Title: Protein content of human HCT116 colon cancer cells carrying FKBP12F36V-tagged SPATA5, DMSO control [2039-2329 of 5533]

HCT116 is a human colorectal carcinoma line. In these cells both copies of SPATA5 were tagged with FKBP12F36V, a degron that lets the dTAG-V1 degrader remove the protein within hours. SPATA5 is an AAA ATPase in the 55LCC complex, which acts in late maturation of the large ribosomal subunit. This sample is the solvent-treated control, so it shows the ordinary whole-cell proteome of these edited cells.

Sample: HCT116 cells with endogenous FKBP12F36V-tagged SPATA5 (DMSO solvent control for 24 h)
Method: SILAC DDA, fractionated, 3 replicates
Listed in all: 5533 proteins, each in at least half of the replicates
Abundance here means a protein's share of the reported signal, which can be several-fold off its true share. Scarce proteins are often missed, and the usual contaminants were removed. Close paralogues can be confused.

gene,protein name,amount (ppm)
CFL2,Cofilin-2,54
GDAP1,Ganglioside-induced differentiation-associated protein 1,54
NDUFS5,NADH dehydrogenase [ubiquinone] iron-sulfur protein 5,54
CDK9,Cyclin-dependent kinase 9,54
SCD,Stearoyl-CoA desaturase,54
PRP4K,Serine/threonine-protein kinase PRP4 homolog,54
DNAJC2,DnaJ homolog subfamily C member 2,54
UBAP2,Ubiquitin-associated protein 2,54
CLIP1,CAP-Gly domain-containing linker protein 1,54
COA7,Cytochrome c oxidase assembly factor 7,53
NUDCD1,NudC domain-containing protein 1,53
NAE1,NEDD8-activating enzyme E1 regulatory subunit,53
MRPL40,Large ribosomal subunit protein mL40,53
POLDIP2,Polymerase delta-interacting protein 2,53
DHX16,Pre-mRNA-splicing factor ATP-dependent RNA helicase DHX16,53
CTSZ,Cathepsin Z,53
VAMP8,Vesicle-associated membrane protein 8,53
PIP4K2C,Phosphatidylinositol 5-phosphate 4-kinase type-2 gamma,53
ENY2,Transcription and mRNA export factor ENY2,53
DHX37,Probable ATP-dependent RNA helicase DHX37,53
WRNIP1,ATPase WRNIP1,53
SETD7,Histone-lysine N-methyltransferase SETD7,53
STX7,Syntaxin-7,53
UBE2Z,Ubiquitin-conjugating enzyme E2 Z,53
MYCBP2,E3 ubiquitin-protein ligase MYCBP2,53
SCYL1,N-terminal kinase-like protein,53
EIF2B1,Translation initiation factor eIF2B subunit alpha,53
PPP4R2,Serine/threonine-protein phosphatase 4 regulatory subunit 2,53
CDK2,Cyclin-dependent kinase 2,53
GADD45GIP1,Large ribosomal subunit protein mL64,53
BRAT1,Integrator complex assembly factor BRAT1,52
SGPL1,Sphingosine-1-phosphate lyase 1,52
TERF2,Telomeric repeat-binding factor 2,52
MFAP1,Microfibrillar-associated protein 1,52
POLR1E,DNA-directed RNA polymerase I subunit RPA49,52
NHERF2,Na(+)/H(+) exchange regulatory cofactor NHE-RF2,52
POLR2C,DNA-directed RNA polymerase II subunit RPB3,52
TRIM47,E3 ubiquitin-protein ligase TRIM47,52
HEBP1,Heme-binding protein 1,52
TFIP11,Tuftelin-interacting protein 11,52
NDUFB6,NADH dehydrogenase [ubiquinone] 1 beta subcomplex subunit 6,52
OXSR1,Serine/threonine-protein kinase OSR1,52
GCLC,Glutamate--cysteine ligase catalytic subunit,52
TFB2M,"Dimethyladenosine transferase 2, mitochondrial",52
ARGLU1,Arginine and glutamate-rich protein 1,52
GAMT,Guanidinoacetate N-methyltransferase,52
TPBG,Trophoblast glycoprotein,52
NUDCD2,NudC domain-containing protein 2,52
NDUFAF2,NADH dehydrogenase [ubiquinone] 1 alpha subcomplex assembly factor 2,52
CLPB,Mitochondrial disaggregase,52
PHPT1,14 kDa phosphohistidine phosphatase,52
DR1,Protein Dr1,52
GNS,N-acetylglucosamine-6-sulfatase,51
RANBP3,Ran-binding protein 3,51
IMP3,U3 small nucleolar ribonucleoprotein protein IMP3,51
NDUFA6,NADH dehydrogenase [ubiquinone] 1 alpha subcomplex subunit 6,51
SYAP1,Synapse-associated protein 1,51
DPP7,Dipeptidyl peptidase 2,51
PRKRA,Interferon-inducible double-stranded RNA-dependent protein kinase activator A,51
SNCG,Gamma-synuclein,51
RACGAP1,Rac GTPase-activating protein 1,51
URB1,Nucleolar pre-ribosomal-associated protein 1,51
GYG1,Glycogenin-1,51
NUDT19,Acyl-coenzyme A diphosphatase NUDT19,51
NUP43,Nucleoporin Nup43,51
DNAJA4,DnaJ homolog subfamily A member 4,50
NFU1,"NFU1 iron-sulfur cluster scaffold homolog, mitochondrial",50
SH3GLB2,Endophilin-B2,50
TERF2IP,Telomeric repeat-binding factor 2-interacting protein 1,50
DOHH,Deoxyhypusine hydroxylase,50
SPCS1,Signal peptidase complex subunit 1,50
DPP9,Dipeptidyl peptidase 9,50
ATP5F1EP2/ATP5F1E,"ATP synthase subunit epsilon-like protein, mitochondrial",50
TM9SF2,Transmembrane 9 superfamily member 2,50
CDK4,Cyclin-dependent kinase 4,50
COLGALT1,Procollagen galactosyltransferase 1,50
PPFIA1,Liprin-alpha-1,50
LYPLA1,Acyl-protein thioesterase 1,50
SQOR,"Sulfide:quinone oxidoreductase, mitochondrial",50
BRI3BP,BRI3-binding protein,50
ANKHD1,Ankyrin repeat and KH domain-containing protein 1,50
RETSAT,"All-trans-retinol 13,14-reductase",50
MRPL17,Large ribosomal subunit protein bL17m,50
DHCR24,Delta(24)-sterol reductase,50
MT2A,Metallothionein-2,50
PPP1R2/PPP1R2B,Protein phosphatase inhibitor 2,50
MRPL53,Large ribosomal subunit protein mL53,49
MIA3,Transport and Golgi organization protein 1 homolog,49
WDR75,WD repeat-containing protein 75,49
CMSS1,Protein CMSS1,49
GGCT,Gamma-glutamylcyclotransferase,49
CBFB,Core-binding factor subunit beta,49
HK2,Hexokinase-2,49
CSK,Tyrosine-protein kinase CSK,49
JMJD6,Bifunctional arginine demethylase and lysyl-hydroxylase JMJD6,49
PLCD3,"1-phosphatidylinositol 4,5-bisphosphate phosphodiesterase delta-3",49
FBLL1,RNA 2'-O-methyltransferase FBLL1,49
PARP4,Protein mono-ADP-ribosyltransferase PARP4,49
SNAP23,Synaptosomal-associated protein 23,49
SEC16A,Protein transport protein Sec16A,49
MSI2,RNA-binding protein Musashi homolog 2,49
NXF1,Nuclear RNA export factor 1,49
PM20D2,Xaa-Arg dipeptidase,49
PEX14,Peroxisomal membrane protein PEX14,49
RAB3GAP1,Rab3 GTPase-activating protein catalytic subunit,49
NIT2,Omega-amidase NIT2,49
CDKN1A,Cyclin-dependent kinase inhibitor 1,49
CSTF3,Cleavage stimulation factor subunit 3,48
EIF6,Eukaryotic translation initiation factor 6,48
ELP3,Elongator complex protein 3,48
TRIOBP,TRIO and F-actin-binding protein,48
UACA,Uveal autoantigen with coiled-coil domains and ankyrin repeats,48
CPSF3,Cleavage and polyadenylation specificity factor subunit 3,48
SLC39A14,Metal cation symporter ZIP14,48
KDM1A,Lysine-specific histone demethylase 1A,48
RAB1B/RAB1C,Ras-related protein Rab-1B,48
RBM34,RNA-binding protein 34,48
ASCC3,Activating signal cointegrator 1 complex subunit 3,48
YES1,Tyrosine-protein kinase Yes,48
PPP2R1B,Serine/threonine-protein phosphatase 2A 65 kDa regulatory subunit A beta isoform,48
SLC25A13,"Electrogenic aspartate/glutamate antiporter SLC25A13, mitochondrial",48
CUL3,Cullin-3,48
LPP,Lipoma-preferred partner,48
SDSL,Serine dehydratase-like,48
WDR44,WD repeat-containing protein 44,48
GOPC,Golgi-associated PDZ and coiled-coil motif-containing protein,47
TK1,"Thymidine kinase, cytosolic",47
SEC24B,Protein transport protein Sec24B,47
RRP7A,Ribosomal RNA-processing protein 7 homolog A,47
CWF19L1,CWF19-like protein 1,47
H2AX/H2AC1,Histone H2AX,47
LSM2,U6 snRNA-associated Sm-like protein LSm2,47
PCYT1A,Choline-phosphate cytidylyltransferase A,47
COPG2,Coatomer subunit gamma-2,47
NUP160,Nuclear pore complex protein Nup160,47
GPD1L,Glycerol-3-phosphate dehydrogenase 1-like protein,47
MPI,Mannose-6-phosphate isomerase,47
DHFR,Dihydrofolate reductase,47
ATP5MK,"ATP synthase F(0) complex subunit k, mitochondrial",47
ADISSP,Adipose-secreted signaling protein,47
ADPRS,ADP-ribosylhydrolase ARH3,47
TRIM33,E3 ubiquitin-protein ligase TRIM33,47
AP1M2,AP-1 complex subunit mu-2,47
TIGAR,"Fructose-2,6-bisphosphatase TIGAR",47
DAZAP1,DAZ-associated protein 1,47
PML,Protein PML,47
CENPV,Centromere protein V,47
NDUFA7,NADH dehydrogenase [ubiquinone] 1 alpha subcomplex subunit 7,47
LYRM7,Complex III assembly factor LYRM7,47
NLRP2,"NACHT, LRR and PYD domains-containing protein 2",47
PPIG,Peptidyl-prolyl cis-trans isomerase G,47
SMARCB1,SWI/SNF-related matrix-associated actin-dependent regulator of chromatin subfamily B member 1,46
AUP1,Lipid droplet-regulating VLDL assembly factor AUP1,46
GPATCH4,G patch domain-containing protein 4,46
ARIH1,E3 ubiquitin-protein ligase ARIH1,46
HCCS,Holocytochrome c-type synthase,46
NIF3L1,NIF3-like protein 1,46
NUBP2,Cytosolic Fe-S cluster assembly factor NUBP2,46
PIP4K2A,Phosphatidylinositol 5-phosphate 4-kinase type-2 alpha,46
CYB5A,Cytochrome b5,46
PICALM,Phosphatidylinositol-binding clathrin assembly protein,46
TMED2,Transmembrane emp24 domain-containing protein 2,46
HM13,Signal peptide peptidase,46
DNAJC3,DnaJ homolog subfamily C member 3,46
POLE3,DNA polymerase epsilon subunit 3,46
ARMC6,Armadillo repeat-containing protein 6,46
DDX28,Probable ATP-dependent RNA helicase DDX28,46
DENR,Density-regulated protein,46
CRLF3,Cytokine receptor-like factor 3,46
IMP4,U3 small nucleolar ribonucleoprotein protein IMP4,45
TBCE,Tubulin-specific chaperone E,45
SRPK1,SRSF protein kinase 1,45
ASL,Argininosuccinate lyase,45
DDAH2,Putative hydrolase DDAH2,45
IRGQ,Immunity-related GTPase family Q protein,45
THOC3,THO complex subunit 3,45
DARS2,"Aspartate--tRNA ligase, mitochondrial",45
TPM1,Tropomyosin 1,45
SLC4A2,Anion exchange protein 2,45
CTDP1,RNA polymerase II subunit A C-terminal domain phosphatase,45
EPB41L1,Band 4.1-like protein 1,45
CCDC12,Coiled-coil domain-containing protein 12,45
HIBADH,"3-hydroxyisobutyrate dehydrogenase, mitochondrial",45
FAHD2A/FAHD2B,"Oxaloacetate tautomerase FAHD2A, mitochondrial",45
BIN1,Myc box-dependent-interacting protein 1,45
AAMP,Angio-associated migratory cell protein,45
MRPS14,Small ribosomal subunit protein uS14m,44
C12orf57,Protein C10,44
PHF6,PHD finger protein 6,44
KIFBP,KIF-binding protein,44
LSM1,U6 snRNA-associated Sm-like protein LSm1,44
UBE2C,Ubiquitin-conjugating enzyme E2 C,44
SRA1,Steroid receptor RNA activator 1,44
YRDC,Threonylcarbamoyl-AMP synthase,44
PNPLA6,Patatin-like phospholipase domain-containing protein 6,44
FDFT1,Squalene synthase,44
PIR,Pirin,44
DCBLD2,"Discoidin, CUB and LCCL domain-containing protein 2",44
SNRPF,Small nuclear ribonucleoprotein F,44
ZC3H11A,Zinc finger CCCH domain-containing protein 11A,44
RBM22,Pre-mRNA-splicing factor RBM22,44
SEC24C,Protein transport protein Sec24C,44
LTV1,Protein LTV1 homolog,44
SUPV3L1,"ATP-dependent RNA helicase SUPV3L1, mitochondrial",44
NAPG,Gamma-soluble NSF attachment protein,44
GTF3C4,General transcription factor 3C polypeptide 4,44
EMC1,ER membrane protein complex subunit 1,44
RTN3,Reticulon-3,44
ARFGAP1,ADP-ribosylation factor GTPase-activating protein 1,44
HSPA14,Heat shock 70 kDa protein 14,44
UBLCP1,Ubiquitin-like domain-containing CTD phosphatase 1,44
IVD,"Isovaleryl-CoA dehydrogenase, mitochondrial",43
NDUFB7,NADH dehydrogenase [ubiquinone] 1 beta subcomplex subunit 7,43
CIAO1,Probable cytosolic iron-sulfur protein assembly protein CIAO1,43
GMPR2,GMP reductase 2,43
ARPC4,Actin-related protein 2/3 complex subunit 4,43
SUGP2,SURP and G-patch domain-containing protein 2,43
SCAF4,SR-related and CTD-associated factor 4,43
ERI1,3'-5' exoribonuclease 1,43
CAPZA2,F-actin-capping protein subunit alpha-2,43
TOR1AIP2,Torsin-1A-interacting protein 2,43
TMED7,Transmembrane emp24 domain-containing protein 7,43
TEX10,Testis-expressed protein 10,43
TIMM8B,Mitochondrial import inner membrane translocase subunit Tim8 B,43
SYPL1,Synaptophysin-like protein 1,43
MRPL27,Large ribosomal subunit protein bL27m,43
DDI2,Protein DDI1 homolog 2,43
GCLM,Glutamate--cysteine ligase regulatory subunit,43
UBQLN4,Ubiquilin-4,43
SWAP70,Switch-associated protein 70,43
TLN2,Talin-2,43
RANBP9,Ran-binding protein 9,43
CRACD,Capping protein-inhibiting regulator of actin dynamics,42
METTL3,N(6)-adenosine-methyltransferase catalytic subunit METTL3,42
OGFOD1,Prolyl 3-hydroxylase OGFOD1,42
DDX41,Probable ATP-dependent RNA helicase DDX41,42
YAP1,Transcriptional coactivator YAP1,42
YTHDF1,YTH domain-containing family protein 1,42
RAB35,Ras-related protein Rab-35,42
PCID2,PCI domain-containing protein 2,42
IMPDH1,Inosine-5'-monophosphate dehydrogenase 1,42
PARN,Poly(A)-specific ribonuclease PARN,42
CRNKL1,Crooked neck-like protein 1,42
SSU72,RNA polymerase II subunit A C-terminal domain phosphatase SSU72,42
RUFY1,RUN and FYVE domain-containing protein 1,42
GTF2E2,Transcription initiation factor IIE subunit beta,42
HDDC2,5'-deoxynucleotidase HDDC2,42
WDR5,WD repeat-containing protein 5,42
TNS4,Tensin-4,41
PAK4,Serine/threonine-protein kinase PAK 4,41
BUD31,Protein BUD31 homolog,41
XPNPEP3,Xaa-Pro aminopeptidase 3,41
MTUS1,Microtubule-associated tumor suppressor 1,41
CDC42BPB,Serine/threonine-protein kinase MRCK beta,41
VPS37B,Vacuolar protein sorting-associated protein 37B,41
GNA13,Guanine nucleotide-binding protein subunit alpha-13,41
ZNF593,Zinc finger protein 593,41
SPATS2,Spermatogenesis-associated serine-rich protein 2,41
DHX38,Pre-mRNA-splicing factor ATP-dependent RNA helicase PRP16,41
RING1,E3 ubiquitin-protein ligase RING1,41
NPTN,Neuroplastin,41
DRAP1,Dr1-associated corepressor,41
CSTF1,Cleavage stimulation factor subunit 1,41
CPD,Carboxypeptidase D,41
UTP25,U3 small nucleolar RNA-associated protein 25 homolog,41
CD151,CD151 antigen,41
ELOA,Elongin-A,41
CDK5RAP3,CDK5 regulatory subunit-associated protein 3,41
WNK1,Serine/threonine-protein kinase WNK1,41
DYNLL1,"Dynein light chain 1, cytoplasmic",41
ATP6V0A1,V-type proton ATPase 116 kDa subunit a 1,41
UFL1,E3 UFM1-protein ligase 1,41
MRM3,"rRNA methyltransferase 3, mitochondrial",41
POLRMT,"DNA-directed RNA polymerase, mitochondrial",41
RSU1,Ras suppressor protein 1,41
STT3B,Dolichyl-diphosphooligosaccharide--protein glycosyltransferase subunit STT3B,41
NDUFA2,NADH dehydrogenase [ubiquinone] 1 alpha subcomplex subunit 2,41
RAB18,Ras-related protein Rab-18,41
LRRC1,Leucine-rich repeat-containing protein 1,41
ARID1A,AT-rich interactive domain-containing protein 1A,41
CCDC137,Coiled-coil domain-containing protein 137,41
NDUFB11,"NADH dehydrogenase [ubiquinone] 1 beta subcomplex subunit 11, mitochondrial",41
EML2,Echinoderm microtubule-associated protein-like 2,41
CHAMP1,Chromosome alignment-maintaining phosphoprotein 1,41
GUK1,Guanylate kinase,41
PDCL3,Phosducin-like protein 3,41
SNX9,Sorting nexin-9,41
SH3BGRL,Adapter SH3BGRL,41
WTAP,Pre-mRNA-splicing regulator WTAP,40
ERC1,ELKS/Rab6-interacting/CAST family member 1,40
LSM12,Protein LSM12,40